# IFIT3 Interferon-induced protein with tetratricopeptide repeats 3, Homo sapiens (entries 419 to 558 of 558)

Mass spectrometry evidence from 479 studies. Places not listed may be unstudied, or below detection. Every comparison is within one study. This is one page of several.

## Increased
• apical-out suspension culture vs Matrigel culture, both in differentiation medium for 6 days [human jejunal enteroids derived from adult stem cells]: 26× (n=4)
• RNF19B activation vs non-targeting control, both after CTL019 CAR-T cells [human JeKo-1 mantle cell lymphoma cells with CRISPR activation]: 1.5× (n=3)
• chronic BRAF-inhibitor resistant vs parental, both DMSO-treated [human K029A melanoma cells]: 1.5× (n=3)
• differentiation day 3 (72 h) vs proliferating myoblasts (day -1) [immortalized human KM155C25 skeletal muscle satellite cells]: 1.8× (n=3)
• differentiation day 4 (96 h) vs proliferating myoblasts (day -1) [immortalized human KM155C25 skeletal muscle satellite cells]: 3.5× (n=3)
• interferon gamma vs untreated [cultured human liver endothelial cells]: 42× (n=3)
• interferon gamma vs untreated [cultured human lung endothelial cells]: 20× (n=3)
• TGF-β1 (10 days) vs untreated [human MCF10A cells]: 1.4× (n=2)
• co-culture with neural progenitor cells vs spheroids alone [human MCF-7 breast cancer cells FACS-sorted from 3D spheroids]: 1.5× (n=4)
• IFNγ (250 U/ml, 48 h) vs untreated [human MD55A3 melanoma cells]: 6.5× (n=2)
• palbociclib (7 days) vs DMSO, in serum-containing medium [human MDA-MB-231 breast cancer cells]: 3.8× (n=2)
• palbociclib (7 days) vs DMSO, serum-free medium for the last 24 h [human MDA-MB-231 breast cancer cells]: 2.6× (n=3)
• palbociclib (7 days) vs DMSO [serum-free culture medium of human MDA-MB-231 breast cancer cells]: 1.9× (n=3)
• MDA-MB-231 triple-negative breast cancer cells vs non-tumorigenic MCF-10A cells [human MDA-MB-231 breast cancer cells vs human MCF-10A breast epithelial cells]: 16× (n=9)
• radioresistant vs parental (radiosensitive) [human MDA-MB-231 triple-negative breast cancer cells]: 6.1× (n=3)
• CD44 siRNA knockdown vs control [human MDA-MB-468 breast cancer cells]: 1.5× (n=3)
• cytokine treatment vs untreated [human melanoma cells (total cell lysate)]: 27× (n=3)
• doxycycline-induced EWSR1-FLI1 knockdown vs untreated [human MHH-ES-1 Ewing sarcoma cells with doxycycline-inducible EWSR1-FLI1 shRNA]: 1.6× (n=3)
• JPH203 plus MK-2206 vs JPH203 alone [human MIA PaCa-2 pancreatic cancer cells]: 1.5× (n=3)
• LPS (100 ng/ml, 4 h) vs unstimulated [CD14+ monocytes purified from human peripheral blood and cultured 4 h in RPMI with 5% FCS]: 26× (n=5)
• LPS (4 h) vs untreated [human monocyte-derived dendritic cells differentiated in culture from blood monocytes]: 6.1× (n=5)
• M1 polarization (LPS + IFN-gamma) vs M2 polarization (IL-4 + IL-13) [in vitro polarized macrophages derived from blood monocytes of healthy donors]: 53× (n=3)
• HSV-2 infection (16 h) vs mock infection [monocyte-derived mature dendritic cells generated in culture from human blood]: quantified only in HSV-2 16 h (n=3)
• Zika virus Pf13 (48 h) vs mock-infected [human primary myoblasts from quadriceps muscle]: quantified only in Pf13 48 h (n=3)
• SARS-CoV-2 infection (72 h) vs mock infection [primary human nasal epithelial cells differentiated at air-liquid interface]: 17× (n=6)
• IFN-γ (24 h) vs no IFN-γ, both with negative control siRNA [human NCI-H1944 lung adenocarcinoma cells]: 1.9× (n=3)
• IFN-γ (48 h) vs no IFN-γ, both with negative control siRNA [human NCI-H1944 lung adenocarcinoma cells]: 1.7× (n=3)
• IFN-γ (24 h) vs no IFN-γ, both with PTP4A1 siRNA [human NCI-H1944 lung adenocarcinoma cells]: 2.3× (n=3)
• IFN-γ (48 h) vs no IFN-γ, both with PTP4A1 siRNA [human NCI-H1944 lung adenocarcinoma cells]: 1.9× (n=3)
• severe COVID-19 vs healthy [cytosol of blood neutrophils from people]: quantified only in severe COVID-19 (n=4)
• HPV8 E7 expression vs empty vector [human N/TERT keratinocytes grown on fibronectin-coated dishes for 96 h]: 2.7× (n=6)
• DOT1L inhibitor plus EZH2 inhibitor vs DMSO [human OCI-Ly8 diffuse large B cell lymphoma cells]: 4.6× (n=4)
• re-adherent cells vs spheroids [human epithelial ovarian cancer cells]: 1.4× (n=3)
• ATG9A knockout vs sgGAL4 control [human OVCAR-8 ovarian cancer cells]: 4.6× (n=3)
• 500 nM brequinar (7 days) vs DMSO [human PaTu-8902 pancreatic cancer cells]: 1.8× (n=3)
• day 8 vs day 0 of neuronal induction, 2D culture [human ReNcell neural stem cells differentiated into neurons]: 3.1× (n=2)
• day 18 vs day 0 of neuronal induction, 2D culture [human ReNcell neural stem cells differentiated into neurons]: 2.4× (n=2)
• day 3 vs day 0 of neuronal induction, 3D culture [human ReNcell neural stem cells differentiated into neurons]: 2.2× (n=2)
• day 8 vs day 0 of neuronal induction, 3D culture [human ReNcell neural stem cells differentiated into neurons]: 2.4× (n=2)
• day 18 vs day 0 of neuronal induction, 3D culture [human ReNcell neural stem cells differentiated into neurons]: 1.8× (n=2)
• 48 h after enzymatic dissociation vs undissociated monolayer [human induced pluripotent stem cell-derived retinal pigment epithelium monolayers]: 1.5× (n=3)
• palbociclib alone (enlarged) vs palbociclib plus Torin1 for 6 days [human RPE1 cells arrested in G1 with palbociclib]: 1.7× (n=3)
• enlarged cells vs contact-inhibited cells, both in palbociclib for 6 days [human RPE1 cells arrested in G1 with palbociclib]: 1.6× (n=3)
• FLCN knockout vs FLCN wild-type [human RPTEC/TERT1 renal proximal tubular epithelial cells]: quantified only in FLCN knockout (n=3)
• CTCF degradation by IAA (24 h) vs untreated [human SEM B-cell acute lymphoblastic leukemia cells carrying an auxin-inducible degron on CTCF]: 1.4× (n=3)
• CTCF degradation by IAA (48 h) vs untreated [human SEM B-cell acute lymphoblastic leukemia cells carrying an auxin-inducible degron on CTCF]: 1.5× (n=3)
• 10 µM TCBPA vs DMSO (8 days) [in vitro differentiated human SGBS adipocytes]: 1.5× (n=4)
• differentiation for 10 days vs undifferentiated, wild type [human SH-SY5Y neuroblastoma cells]: 5.9× (n=3)
• 2 days after wounding vs 1 day after wounding [full-thickness skin biopsies from leg wounds of healthy older adults]: 1.3× (n=14)
• 7 days after wounding vs 1 day after wounding [full-thickness skin biopsies from leg wounds of healthy older adults]: 1.3× (n=14)
• 500 nM decitabine vs untreated [human SKOV3-IP1 ovarian cancer cells]: 320× (n=3)
• IFNγ priming vs no priming, both infected with EPEC-0 for 2 h [human SNU-C5 colorectal cancer cells]: 10× (n=2)
• IFNγ priming vs no priming, both infected with EPEC-1 for 2 h [human SNU-C5 colorectal cancer cells]: 8× (n=2)
• Semliki Forest virus infection vs mock [human THP-1 cells]: 15× (n=4)
• interferon alpha (10 ng/mL, 16 h) vs untreated [human THP-1 monocytic cells]: 5.3× (n=3)
• LPS (100 ng/ml, 8 h) vs unstimulated [PMA-differentiated human THP-1 cells expressing dCas9-KRAB (CRISPRi)]: 32× (n=6)
• MVA infection (12 h) vs mock-infected (12 h) [PMA-differentiated human THP-1 macrophages]: 5.6× (n=2)
• MVA infection with cytosine arabinoside (12 h) vs mock-infected (12 h) [PMA-differentiated human THP-1 macrophages]: 6.5× (n=2)
• heat-inactivated MVA (12 h) vs mock-infected (12 h) [PMA-differentiated human THP-1 macrophages]: 17× (n=2)
• LPS + IFNγ (48 h) vs PBS control [PMA-differentiated human THP-1 macrophages]: 13× (n=4)
• tRNALeu(TAA) transfection vs no tRNA, both with 100 nM camptothecin [human TOV-112D ovarian cancer cells treated with transfection reagent]: 26× (n=3)
• BAP1 overexpression vs control [trophoblast organoids derived from human trophoblast stem cells]: quantified only in Organoid BAP1-OE (n=3)
• prostratin vs untreated [human U1 promonocytic cells latently infected with HIV-1]: 1.5× (n=3)
• temozolomide for 3 days vs untreated [human U251 glioblastoma cells under continuous temozolomide treatment]: 1.6× (n=5)
• temozolomide for 6 days vs untreated [human U251 glioblastoma cells under continuous temozolomide treatment]: 2.2× (n=5)
• temozolomide for 10 days vs untreated [human U251 glioblastoma cells under continuous temozolomide treatment]: 2.6× (n=5)
• temozolomide for 13 days vs untreated [human U251 glioblastoma cells under continuous temozolomide treatment]: 2.2× (n=5)
• temozolomide for 21 days vs untreated [human U251 glioblastoma cells under continuous temozolomide treatment]: 1.7× (n=5)
• 32 °C vs 37 °C in non-silencing control cells [human U-2 OS osteosarcoma cells]: quantified only in control 32 °C (n=4)
• IFN-γ (24 h) vs untreated control at 24 h [human U-2 OS osteosarcoma cells]: quantified only in IFN-γ 24 h (n=3)
• prostratin vs untreated [human U937 promonocytic cells]: 1.4× (n=3)

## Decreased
• 22Rv1 prostate cancer cells vs benign RWPE-1 cells, both in MEM [human 22Rv1 prostate cancer cells vs human RWPE-1 benign prostate epithelial cells]: quantified only in RWPE-1 MEM (n=3)
• doxycycline-induced EWSR1-FLI1 knockdown vs untreated [human A673 Ewing sarcoma cells with doxycycline-inducible EWSR1-FLI1 shRNA]: 1.5× (n=3)
• osteogenic induction for 14 days vs growth medium (day 0), mock control cells [human ASC/TERT1 adipose-derived mesenchymal stem cells carrying an empty vector]: 5.8× (n=3)
• osteogenic induction for 14 days vs growth medium (day 0), control shRNA cells [human ASC/TERT1 adipose-derived mesenchymal stem cells carrying a control shRNA vector]: 9.1× (n=3)
• leukocyte adhesion deficiency vs healthy [purified blood neutrophil granulocytes from humans]: 5.6× (n=3)
• 5 µM FRB56 vs untreated [patient-derived GNS166 glioma stem cells cultured as adherent neural stem cell cultures]: 1.9× (n=4)
• conditioned medium from UVA-irradiated NHEK vs from non-irradiated NHEK [human HaCaT keratinocyte cell line]: 4.2× (n=7)
• gefitinib-resistant HCC827/GR vs parental HCC827 [human HCC827 lung adenocarcinoma cells]: 1.9× (n=3)
• vaccinia virus 12 h vs 18 h mock [human HFFF-TERT fibroblasts]: 1.8× (n=3)
• vaccinia virus 18 h vs 18 h mock [human HFFF-TERT fibroblasts]: 2× (n=3)
• vaccinia virus vs mock, both with AraC for 6 h [human HFFF-TERT fibroblasts]: 1.4× (n=3)
• HK83 Δhcp vs wild-type HK83, both with A. actinomycetemcomitans JP2 [immortalized human gingival keratinocyte HGEK-16 cells]: 1.8× (n=6)
• NCGC-6782 (1 µM, 24 h) vs DMSO [human HT-1080 cells]: 2.4× (n=4)
• PUM2 siRNA vs non-targeting siRNA [human KGN granulosa tumor cells]: 1.8× (n=3)
• hepatocellular carcinoma tumor vs matched adjacent non-tumor tissue [liver tissue of hepatocellular carcinoma patients]: 2.2× (n=8)
• LNCaP prostate cancer cells vs benign RWPE-1 cells, both in MEM [human LNCaP prostate cancer cells vs human RWPE-1 benign prostate epithelial cells]: quantified only in RWPE-1 MEM (n=3)
• idiopathic pulmonary fibrosis vs non-ILD control [soluble protein fraction of human lung tissue]: 8× (n=5)
• co-culture with MDA-MB-231 cells (24 h, Transwell) vs culture alone [human MCF7 breast cancer cells]: 1.5× (n=3)
• long-term estrogen-deprived (LTED) vs parental, both serum-starved and unstimulated [human MCF7 breast cancer cells]: quantified only in parental 0 min (n=3)
• Melbourne Medium vs conventional DMEM, both in 2D culture [human MDA-MB-231 breast cancer cells]: 1.5× (n=4)
• wild-type CXCR4 overexpression vs control [human MDA-MB-231 breast cancer cells]: 1.8× (n=3)
• wild-type FLI1 overexpression vs empty vector [human MEG-01 megakaryoblastic cells]: 1.6× (n=4)
• M2a (M-CSF, then IL-4 and IL-13) vs M1 (GM-CSF, then LPS and IFN-γ) [primary human monocyte-derived macrophages differentiated in vitro from blood CD14+ monocytes]: 200× (n=4)
• M2c (M-CSF, then IL-10) vs M1 (GM-CSF, then LPS and IFN-γ) [primary human monocyte-derived macrophages differentiated in vitro from blood CD14+ monocytes]: quantified only in M1 (n=4)
• TGF-beta (24 h) vs unstimulated [human NCI-H1975 lung carcinoma cells]: 1.9× (n=3)
• vvDD-IL15 vaccinia virus infection vs mock [human PANC-1 pancreatic carcinoma cells]: 1.8× (n=4)
• vvDD-IL2 vaccinia virus infection vs mock [human PANC-1 pancreatic carcinoma cells]: 1.4× (n=4)
• PC3 prostate cancer cells vs benign RWPE-1 cells, both in MEM [human PC3 prostate cancer cells vs human RWPE-1 benign prostate epithelial cells]: 2.3× (n=3)
• STAU1 knockdown vs control [human RD embryonal rhabdomyosarcoma cells]: 3.9× (n=3)
• KSFM vs MEM culture medium in RWPE-1 cells [human RWPE-1 benign prostate epithelial cells]: 11× (n=3)
• CDS2 knockout vs control sgRNA [human SK-MEL-2 melanoma cells]: 1.5× (n=4)
• GPX1 shRNA knockdown vs non-targeting control shRNA [human T-5H-FC#1 myxoid liposarcoma model cells transduced with lentiviral shRNA, grown as adherent monolayer cultures]: 4.8× (n=3)
• 2-bromopalmitate vs DMSO vehicle [PMA-differentiated human THP-1 macrophages stimulated with LPS and IFNγ for 3 h]: 2.8× (n=3)
• fucoidan (50 µg/ml) vs no fucoidan, both M1-like polarized [PMA-differentiated human THP-1 macrophages]: 2.4× (n=3)
• CPSF6 knockdown vs non-silencing control, both at 32 °C [human U-2 OS osteosarcoma cells]: 3.2× (n=4)
• TBXT-inhibiting DARPin D4 vs control DARPin E3_5, both with non-targeting sgRNA [human UM-Chor1 chordoma cells expressing Cas9]: 4.4× (n=3)
• TBXT-inhibiting DARPin D4 vs control DARPin E3_5, both with IGFBP3 knockout [human UM-Chor1 chordoma cells expressing Cas9]: 2.3× (n=3)

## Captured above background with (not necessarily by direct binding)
• N-terminally FLAG-HA-tagged FAM98B pull-down vs parental cells without construct [anti-FLAG pull-downs from human HEK Flp-In T-REx 293 cells]: 2.1× (n=3)
• APEX2-ULK1 vs APEX2 alone, both with non-targeting siRNA [APEX2 proximity-labelling streptavidin pull-downs from human HEK293 Flp-In T-REx cells]: quantified only in APEX2-ULK1, control siRNA (n=3)
• full-length MAVS-FLAG pull-down vs eDHFR-FLAG control [anti-FLAG pull-downs from human HEK293T cells]: quantified only in MAVS full-length (n=3)
• Flag-UBL3 pull-down vs Flag-UBL3 C113/114A mutant pull-down [anti-FLAG pull-downs from human MDA-MB-231 cells]: quantified only in Flag-UBL3 (n=3)
• APEX2-FLAG-cortactin vs APEX2-FLAG alone, both with PP2 [streptavidin pull-downs of biotin-phenol labelled proteins from human MDA-MB-231 SRC Y530F cells expressing doxycycline-induced APEX2 fusions]: 2.2× (n=3)
• 673A-MA probe pull-down vs DMSO no-probe control [streptavidin pull-downs from human cells with doxycycline-induced NRAS Q61R expression after 14 days of senescence induction]: 13× (n=4)
• poly(I:C) vs poly(C) [nucleic acid affinity pull-downs from lysates of human THP-1 cells]: 2.1× (n=4)
• 5' triphosphate ssRNA vs 5' hydroxyl ssRNA [nucleic acid affinity pull-downs from lysates of human THP-1 cells]: 340× (n=3)
• 5' cap ssRNA vs 5' hydroxyl ssRNA [nucleic acid affinity pull-downs from lysates of human THP-1 cells]: 370× (n=3)
• 5' cap0 ssRNA vs 5' hydroxyl ssRNA [nucleic acid affinity pull-downs from lysates of human THP-1 cells]: 280× (n=3); this study has 2 more such comparisons
• APEX2-ULK1 wild type vs APEX2 alone, both tethered to mitochondria [APEX2 proximity-labelling streptavidin pull-downs from human U2OS Flp-In T-REx cells expressing mitochondria-anchored FRB-FIS1]: quantified only in ULK1 wild-type (n=3)

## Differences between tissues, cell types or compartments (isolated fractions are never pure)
• primary adipocytes vs stromal vascular fraction [Homo sapiens]: 3.6× higher (n=7)
• nucleus vs cytosol, resting cells [Homo sapiens CD4+ T cells]: 2.6× lower (n=3)
• membrane/organelle fraction vs cytosol, resting cells [Homo sapiens CD4+ T cells]: 2.7× lower (n=3)
• isolated cerebral vessels vs bulk cortical tissue [cortical brain tissue of healthy adult humans]: 4× higher (n=4)
• fibroblasts vs iPSCs [Homo sapiens]: 9.6× higher (n=3)
• foreskin fibroblasts vs H9 embryonic stem cells [Homo sapiens]: 3.9× higher (n=3)
• foreskin fibroblasts vs HS980 embryonic stem cells [Homo sapiens]: 3.6× higher (n=3)
• immortalized HCMEC/D3 cells vs primary HBMVEC [Homo sapiens]: 8.6× higher (n=3)
• HUVECs vs iPSCs [Homo sapiens]: 4.9× higher (n=3)
• CD44-negative GLAST-negative oligodendrocyte-like cells vs CD44-positive GLAST-positive astrocyte-like cells [sorted cells of the IDH1-mutant astrocytoma-derived line LGG275 after growth factor withdrawal]: 1.7× lower (n=3)
• subacromial bursa vs supraspinatus tendon [Homo sapiens]: 1.6× higher (n=7)
• fibroblast-like synoviocytes vs mesenchymal stromal cells [Homo sapiens]: 7.4× higher (n=5)
• extracellular vesicles vs whole cell lysate [Homo sapiens trophectoderm stem cells]: 2.8× lower (n=6)

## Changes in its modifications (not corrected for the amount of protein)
• S203 phosphorylation (O14879): vvDD-IL2 vaccinia virus infection vs mock [human PANC-1 pancreatic carcinoma cells]: 1.7× lower (n=4)
• S203 phosphorylation (O14879): USP7 inhibitor (2 h) vs untreated [human retinal pigment epithelial cells]: 1.4× lower (n=3)
• S203 phosphorylation (O14879): USP7 inhibitor (4 h) vs untreated [human retinal pigment epithelial cells]: 1.8× lower (n=2)
• S203 phosphorylation (O14879): DYRK1B-SFB overexpression (doxycycline, 36 h) vs DYRK1B control line [human RPE1 epithelial cells]: 4.2× lower (n=2)
• S203 phosphorylation (O14879): MRTX1257 (72 h) vs DMSO [human SW837 colorectal cancer cells]: 1.6× lower (n=4)
• S374 phosphorylation (O14879): 10% serum (10 min) vs untreated [human HaCaT cells]: 8.3× higher (n=4)
• S374 phosphorylation (O14879): 10% serum (10 min) vs untreated [human MIA PaCa-2 cells]: 6.4× lower (n=4)
• S374 phosphorylation (O14879): 10% serum (10 min) vs untreated [human ML-1 cells]: 2.9× higher (n=4)